**SH3P1 – SH3 domain-containing protein 1 in Arabidopsis thaliana [Q9C865]**

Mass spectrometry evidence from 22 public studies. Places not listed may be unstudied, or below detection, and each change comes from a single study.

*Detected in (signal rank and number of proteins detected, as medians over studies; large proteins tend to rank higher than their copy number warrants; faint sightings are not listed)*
leaf [#1600 of 3700 (3 studies, 1300 to 1800)]
whole plant [#2400 of 8400 (2 studies, 1500 to 3400)]
seed [#2500 of 7800 (1 study)]
seedling [#2200 of 5200 (8 studies, middle half 2000 to 2700)]
shoot [#2400 of 5300 (2 studies, 810 to 3900)]
cell suspension culture [#3200 of 4800 (1 study)]
root [#4400 of 7100 (4 studies, 2000 to 4400)]

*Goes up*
Arabidopsis thaliana Col-0 plants; nitrogen starvation vs control with nitrogen: 1.9-fold (n=4)
Arabidopsis thaliana plants; nitrogen starvation vs control with nitrogen, in atg5 knockout: 2.2-fold (n=4)
Arabidopsis thaliana plants; nitrogen starvation vs control with nitrogen, in atg7 knockout: 3.3-fold (n=4)
Arabidopsis thaliana plants; nitrogen starvation vs control with nitrogen, in atg8 nine-gene mutant: 2.2-fold (n=4)

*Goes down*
seedlings of Arabidopsis thaliana Col-0; 150 mM NaCl for 2 days vs untreated, in Col-0: 2.4-fold (n=3)

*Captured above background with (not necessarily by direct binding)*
anti-GFP pull-downs from nuclear extracts of induced inflorescences of Arabidopsis thaliana pSPL:SPL-GFP pAP1:AP1-GR ap1 cal plants at 9 days after induction vs nuclear extracts of induced inflorescences of Arabidopsis thaliana pSPL:SPL-GFP pAP1:AP1-GR ap1 cal plants at 9 days after induction; SPL-GFP anti-GFP pull-down vs input: quantified only in SPL-GFP IP (n=4)
streptavidin pull-downs of biotinylated proteins from Arabidopsis thaliana seedlings expressing TurboID; ERC1-TurboID pull-down vs TurboID alone: 2-fold (n=3)
anti-GFP pull-downs from nucleus-enriched extracts of 10-day-old Arabidopsis thaliana seedlings; ACINUS-VENUS-TurboID pull-down vs YFP-TurboID control pull-down: quantified only in ACINUS bait (n=3)
streptavidin pull-downs from 7-day-old Arabidopsis thaliana seedlings expressing TurboID-Venus-ROP6 vs streptavidin pull-downs from 7-day-old Arabidopsis thaliana seedlings expressing TurboID-YFP; TurboID-ROP6 pull-down vs TurboID-YFP alone, both mock-treated: 3.9-fold (n=3)
streptavidin pull-downs from 7-day-old Arabidopsis thaliana seedlings expressing TurboID-Venus-ROP6 vs streptavidin pull-downs from 7-day-old Arabidopsis thaliana seedlings expressing TurboID-YFP; TurboID-ROP6 pull-down vs TurboID-YFP alone, both IAA-treated: 4.3-fold (n=3)